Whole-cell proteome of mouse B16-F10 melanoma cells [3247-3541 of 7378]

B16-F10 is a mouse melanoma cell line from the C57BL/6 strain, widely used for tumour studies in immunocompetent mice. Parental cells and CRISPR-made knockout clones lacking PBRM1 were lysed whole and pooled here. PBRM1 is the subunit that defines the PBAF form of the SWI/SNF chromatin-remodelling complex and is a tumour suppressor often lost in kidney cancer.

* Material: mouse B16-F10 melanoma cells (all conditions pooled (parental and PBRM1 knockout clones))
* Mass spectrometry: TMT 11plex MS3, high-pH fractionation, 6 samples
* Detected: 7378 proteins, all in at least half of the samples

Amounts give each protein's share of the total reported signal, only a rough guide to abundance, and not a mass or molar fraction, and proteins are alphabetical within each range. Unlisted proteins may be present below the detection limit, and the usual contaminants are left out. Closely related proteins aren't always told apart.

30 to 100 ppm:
* Aars2, Alanine--tRNA ligase, mitochondrial
* Aasdhppt, L-aminoadipate-semialdehyde dehydrogenase-phosphopantetheinyl transferase
* Abhd10, Palmitoyl-protein thioesterase ABHD10, mitochondrial
* Abt1, Activator of basal transcription 1
* Acot1, Acyl-coenzyme A thioesterase 1
* Acot9, Acyl-coenzyme A thioesterase 9, mitochondrial
* Acsf3, Malonate--CoA ligase ACSF3, mitochondrial
* Actr1a, Alpha-centractin
* Acy1, Aminoacylase-1
* Adck1, AarF domain-containing protein kinase 1
* Add1, Alpha-adducin
* Agpat3, 1-acyl-sn-glycerol-3-phosphate acyltransferase gamma
* Ahr, Aryl hydrocarbon receptor
* Akap10, A-kinase anchor protein 10, mitochondrial
* Akap13, A-kinase anchor protein 13
* Alkbh5, RNA demethylase ALKBH5
* Anapc2, Anaphase-promoting complex subunit 2
* Ankrd52, Serine/threonine-protein phosphatase 6 regulatory ankyrin repeat subunit C
* Apbb1ip, Amyloid beta A4 precursor protein-binding family B member 1-interacting protein
* Appbp2, Amyloid protein-binding protein 2
* Arid4a, AT-rich interactive domain-containing protein 4A
* Armc6, Armadillo repeat-containing protein 6
* Asf1a, Histone chaperone ASF1A
* Atad5, ATPase family AAA domain-containing protein 5
* Atf7ip, Activating transcription factor 7-interacting protein 1
* Atl1, Atlastin-1
* Atl2, Atlastin-2
* Atpaf2, ATP synthase mitochondrial F1 complex assembly factor 2
* Auh, Methylglutaconyl-CoA hydratase, mitochondrial
* Aup1, Lipid droplet-regulating VLDL assembly factor AUP1
* Bloc1s5, Biogenesis of lysosome-related organelles complex 1 subunit 5
* Bola2, BolA-like protein 2
* Bpgm, Bisphosphoglycerate mutase
* Brd1, Bromodomain-containing protein 1
* Bri3bp, BRI3-binding protein
* Cadm4, Cell adhesion molecule 4
* Cars2, Probable cysteine--tRNA ligase, mitochondrial
* Cask, Peripheral plasma membrane protein CASK
* Cbx8, Chromobox protein homolog 8
* Ccdc86, Coiled-coil domain-containing protein 86
* Ccnd2, G1/S-specific cyclin-D2
* Cd151, CD151 antigen
* Cd47, Leukocyte surface antigen CD47
* Cdkn2aip, CDKN2A-interacting protein
* Cds2, Phosphatidate cytidylyltransferase 2
* Chek2, Serine/threonine-protein kinase Chk2
* Chtop, Chromatin target of PRMT1 protein
* Cnot6, CCR4-NOT transcription complex subunit 6
* Coasy, Bifunctional coenzyme A synthase
* Commd10, COMM domain-containing protein 10
* Commd8, COMM domain-containing protein 8
* Cops8, COP9 signalosome complex subunit 8
* Copz1, Coatomer subunit zeta-1
* Coq4, Ubiquinone biosynthesis protein COQ4 homolog, mitochondrial
* Coro2b, Coronin-2B
* Cox7a2, Cytochrome c oxidase subunit 7A2, mitochondrial
* Cstf2t, Cleavage stimulation factor subunit 2 tau variant
* Cth, Cystathionine gamma-lyase
* Ctsb, Cathepsin B
* Custos, Protein CUSTOS
* Cyb5b, Cytochrome b5 type B
* Dad1, Dolichyl-diphosphooligosaccharide--protein glycosyltransferase subunit DAD1
* Dck, Deoxycytidine kinase
* Dctd, Deoxycytidylate deaminase
* Dcun1d5, DCN1-like protein 5
* Ddx28, Probable ATP-dependent RNA helicase DDX28
* Ddx49, Probable ATP-dependent RNA helicase DDX49
* Dhcr7, 7-dehydrocholesterol reductase
* Dhx33, ATP-dependent RNA helicase DHX33
* Diablo, Diablo IAP-binding mitochondrial protein
* Dnpep, Aspartyl aminopeptidase
* Dohh, Deoxyhypusine hydroxylase
* Dok1, Docking protein 1
* Dusp3, Dual specificity protein phosphatase 3
* Eipr1, EARP and GARP complex-interacting protein 1
* Elp5, Elongator complex protein 5
* Emc4, ER membrane protein complex subunit 4
* Eogt, EGF domain-specific O-linked N-acetylglucosamine transferase
* Ep300, Histone acetyltransferase p300
* Epb41l1, Band 4.1-like protein 1
* Epb41l5, Band 4.1-like protein 5
* Epm2aip1, EPM2A-interacting protein 1
* Etnk1, Ethanolamine kinase 1
* Exosc8, Exosome complex component RRP43
* Ezh2, Histone-lysine N-methyltransferase EZH2
* Fam76b, Protein FAM76B
* Fastkd2, FAST kinase domain-containing protein 2, mitochondrial
* Fbxo30, F-box only protein 30
* Fchsd2, F-BAR and double SH3 domains protein 2
* Fgd4, FYVE, RhoGEF and PH domain-containing protein 4
* Fis1, Mitochondrial fission 1 protein
* Fkbp11, Peptidyl-prolyl cis-trans isomerase FKBP11
* Fxn, Frataxin, mitochondrial
* Gadd45gip1, Large ribosomal subunit protein mL64
* Galc, Galactocerebrosidase
* Gatb, Glutamyl-tRNA(Gln) amidotransferase subunit B, mitochondrial
* Gemin2, Gem-associated protein 2
* Gid8, Glucose-induced degradation protein 8 homolog
* Glrx5, Glutaredoxin-related protein 5, mitochondrial
* Gmfb, Glia maturation factor beta
* Gna11, Guanine nucleotide-binding protein subunit alpha-11
* Gnpat, Dihydroxyacetone phosphate acyltransferase
* Golm1, Golgi membrane protein 1
* Gorasp2, Golgi reassembly-stacking protein 2
* Gpaa1, GPI-anchor transamidase component GPAA1
* Gpatch1, G patch domain-containing protein 1
* Gpc1, Glypican-1
* Gpt2, Alanine aminotransferase 2
* Grk2, Beta-adrenergic receptor kinase 1
* Gtf3c2, General transcription factor 3C polypeptide 2
* H1-3, Histone H1.3
* Haus7, HAUS augmin-like complex subunit 7
* Hectd3, E3 ubiquitin-protein ligase HECTD3
* Hexa, Beta-hexosaminidase subunit alpha
* Hjurp, Holliday junction recognition protein
* Hmox1, Heme oxygenase 1
* Hps3, BLOC-2 complex member HPS3
* Hs2st1, Heparan sulfate 2-O-sulfotransferase 1
* Hspa1b, Heat shock 70 kDa protein 1B
* Hspbap1, HSPB1-associated protein 1
* Ibtk, Inhibitor of Bruton tyrosine kinase
* Ift140, Intraflagellar transport protein 140 homolog
* Ift27, Intraflagellar transport protein 27 homolog
* Ift80, Intraflagellar transport protein 80 homolog
* Ilkap, Integrin-linked kinase-associated serine/threonine phosphatase 2C
* Imp3, U3 small nucleolar ribonucleoprotein protein IMP3
* Ints14, Integrator complex subunit 14
* Ints2, Integrator complex subunit 2
* Itprid2, Protein ITPRID2
* Iws1, Protein IWS1 homolog
* Kiaa2013, Uncharacterized protein KIAA2013
* Kif21a, Kinesin-like protein KIF21A
* Kif21b, Kinesin-like protein KIF21B
* Klc4, Kinesin light chain 4
* Kmt2a, Histone-lysine N-methyltransferase 2A
* Lamc1, Laminin subunit gamma-1
* Ldlr, Low-density lipoprotein receptor
* Lias, Lipoyl synthase, mitochondrial
* Limd1, LIM domain-containing protein 1
* Lrrc8c, Volume-regulated anion channel subunit LRRC8C
* Lsm3, U6 snRNA-associated Sm-like protein LSm3
* Lxn, Latexin
* Lzic, Protein LZIC
* Maged1, Melanoma-associated antigen D1
* Man2b1, Lysosomal alpha-mannosidase
* Mapk7, Mitogen-activated protein kinase 7
* Mccc2, Methylcrotonoyl-CoA carboxylase beta chain, mitochondrial
* Med10, Mediator of RNA polymerase II transcription subunit 10
* Med15, Mediator of RNA polymerase II transcription subunit 15
* Mettl2, tRNA N(3)-cytidine methyltransferase METTL2
* Mfap1b, Microfibrillar-associated protein 1B
* Mfn2, Mitofusin-2
* Micu1, Calcium uptake protein 1, mitochondrial
* Mkrn2, E3 ubiquitin-protein ligase makorin-2
* Mms22l, Protein MMS22-like
* Mmtag2, Multiple myeloma tumor-associated protein 2 homolog
* Mrpl30, Large ribosomal subunit protein uL30m
* Mrpl46, Large ribosomal subunit protein mL46
* Mrps17, Small ribosomal subunit protein uS17m
* Mrps2, Small ribosomal subunit protein uS2m
* Mrps34, Small ribosomal subunit protein mS34
* Mta3, Metastasis-associated protein MTA3
* Mtmr6, Phosphatidylinositol-3,5-bisphosphate 3-phosphatase MTMR6
* Mtpap, Poly(A) RNA polymerase, mitochondrial
* Mtx2, Metaxin-2
* Mvb12a, Multivesicular body subunit 12A
* Nab2, NGFI-A-binding protein 2
* Nacc1, Nucleus accumbens-associated protein 1
* Nav1, Neuron navigator 1
* Ncaph2, Condensin-2 complex subunit H2
* Nck2, Cytoplasmic protein NCK2
* Ncor1, Nuclear receptor corepressor 1
* Nfx1, Transcriptional repressor NF-X1
* Ngly1, Peptide-N(4)-(N-acetyl-beta-glucosaminyl)asparagine amidase
* Nme7, Nucleoside diphosphate kinase homolog 7
* Nmi, N-myc-interactor
* Nmt2, Glycylpeptide N-tetradecanoyltransferase 2
* Nol12, Nucleolar protein 12
* Nsd3, Histone-lysine N-methyltransferase NSD3
* Nudt16l1, Tudor-interacting repair regulator protein
* Oard1, ADP-ribose glycohydrolase OARD1
* Optn, Optineurin
* Otud6b, Deubiquitinase OTUD6B
* P3h2, Prolyl 3-hydroxylase 2
* Patl1, Protein PAT1 homolog 1
* Paxbp1, PAX3- and PAX7-binding protein 1
* Paxip1, PAX-interacting protein 1
* Pcbd2, Pterin-4-alpha-carbinolamine dehydratase 2
* Pcyt2, Ethanolamine-phosphate cytidylyltransferase
* Pde3a, cGMP-inhibited 3',5'-cyclic phosphodiesterase 3A
* Pdia5, Protein disulfide-isomerase A5
* Pef1, Peflin
* Pex5, Peroxisomal targeting signal 1 receptor
* Phc2, Polyhomeotic-like protein 2
* Phkb, Phosphorylase b kinase regulatory subunit beta
* Pick1, PRKCA-binding protein
* Pigu, GPI-anchor transamidase component PIGU
* Pih1d1, PIH1 domain-containing protein 1
* Pkn1, Serine/threonine-protein kinase N1
* Plxnd1, Plexin-D1
* Pmm1, Phosphomannomutase 1
* Poglut1, Protein O-glucosyltransferase 1
* Pold2, DNA polymerase delta subunit 2
* Ppil1, Peptidyl-prolyl cis-trans isomerase-like 1
* Psap, Prosaposin
* Psmb1, Proteasome subunit beta type-1
* Psme3ip1, PSME3-interacting protein
* Psmg1, Proteasome assembly chaperone 1
* Psmg2, Proteasome assembly chaperone 2
* Psmg3, Proteasome assembly chaperone 3
* Ptges2, Prostaglandin E synthase 2
* Ptpn14, Tyrosine-protein phosphatase non-receptor type 14
* Pusl1, tRNA pseudouridine synthase-like 1
* Qrsl1, Glutamyl-tRNA(Gln) amidotransferase subunit A, mitochondrial
* Rab32, Ras-related protein Rab-32
* Rab5a, Ras-related protein Rab-5A
* Rab6a, Ras-related protein Rab-6A
* Rab8b, Ras-related protein Rab-8B
* Rabgef1, Rab5 GDP/GTP exchange factor
* Rabggtb, Geranylgeranyl transferase type-2 subunit beta
* Ralb, Ras-related protein Ral-B
* Ranbp10, Ran-binding protein 10
* Rbpj, Recombining binding protein suppressor of hairless
* Rbsn, Rabenosyn-5
* Rhoc, Rho-related GTP-binding protein RhoC
* Ric8a, Chaperone Ric-8A
* Riox1, Ribosomal oxygenase 1
* Rmdn2, Regulator of microtubule dynamics protein 2
* Rnaseh2a, Ribonuclease H2 subunit A
* Rpp40, Ribonuclease P protein subunit p40
* Rps6kb1, Ribosomal protein S6 kinase beta-1
* Rpusd4, Pseudouridylate synthase RPUSD4, mitochondrial
* Rraga, Ras-related GTP-binding protein A
* Rrp15, RRP15-like protein
* Rrp9, U3 small nucleolar RNA-interacting protein 2
* Rsrc1, Serine/Arginine-related protein 53
* Scaf1, Splicing factor, arginine/serine-rich 19
* Serinc1, Serine incorporator 1
* Setdb1, Histone-lysine N-methyltransferase SETDB1
* Setx, Probable helicase senataxin
* Shc1, SHC-transforming protein 1
* Shq1, Protein SHQ1 homolog
* Slc12a2, Solute carrier family 12 member 2
* Slc7a1, High affinity cationic amino acid transporter 1
* Slc7a6, Y+L amino acid transporter 2
* Smg7, Nonsense-mediated mRNA decay factor SMG7
* Snap23, Synaptosomal-associated protein 23
* Snu13, NHP2-like protein 1
* Snx17, Sorting nexin-17
* Spcs1, Signal peptidase complex subunit 1
* Spg11, Spatacsin
* St3gal6, Type 2 lactosamine alpha-2,3-sialyltransferase
* Stim2, Stromal interaction molecule 2
* Stk39, STE20/SPS1-related proline-alanine-rich protein kinase
* Syap1, Synapse-associated protein 1
* Tacc2, Transforming acidic coiled-coil-containing protein 2
* Tax1bp3, Tax1-binding protein 3
* Tbc1d10b, TBC1 domain family member 10B
* Tfap2a, Transcription factor AP-2-alpha
* Tia1, Cytotoxic granule associated RNA binding protein TIA1
* Tmem165, Putative divalent cation/proton antiporter TMEM165
* Tmem205, Transmembrane protein 205
* Tmem230, Transmembrane protein 230
* Tmem30a, Cell cycle control protein 50A
* Tollip, Toll-interacting protein
* Tonsl, Tonsoku-like protein
* Tor1b, Torsin-1B
* Tox4, TOX high mobility group box family member 4
* Trappc13, Trafficking protein particle complex subunit 13
* Triobp, TRIO and F-actin-binding protein
* Trmt11, tRNA (guanine(10)-N(2))-methyltransferase TRMT11
* Trub1, Pseudouridylate synthase TRUB1
* Tsc1, Hamartin
* Tsen54, tRNA-splicing endonuclease subunit Sen54
* Ttf1, Transcription termination factor 1
* Tyw1, S-adenosyl-L-methionine-dependent tRNA 4-demethylwyosine synthase TYW1
* Ube2v1, Ubiquitin-conjugating enzyme E2 variant 1
* Ube2v2, Ubiquitin-conjugating enzyme E2 variant 2
* Ufc1, Ubiquitin-fold modifier-conjugating enzyme 1
* Uqcr10, Cytochrome b-c1 complex subunit 9
* Use1, Vesicle transport protein USE1
* Vma22, Vacuolar ATPase assembly protein VMA22
* Wasf1, Actin-binding protein WASF1
* Wdfy3, WD repeat and FYVE domain-containing protein 3
* Wdr77, Methylosome protein WDR77
* Wipi2, WD repeat domain phosphoinositide-interacting protein 2
* Xrcc4, DNA repair protein XRCC4
* Yes1, Tyrosine-protein kinase Yes
* Ythdc1, YTH domain-containing protein 1
* Zc3h4, Zinc finger CCCH domain-containing protein 4
* Zfyve16, Zinc finger FYVE domain-containing protein 16
* Znf148, Zinc finger protein 148
* Znf800, Zinc finger protein 800
* Znf830, Zinc finger protein 830
* Znrd2, Protein ZNRD2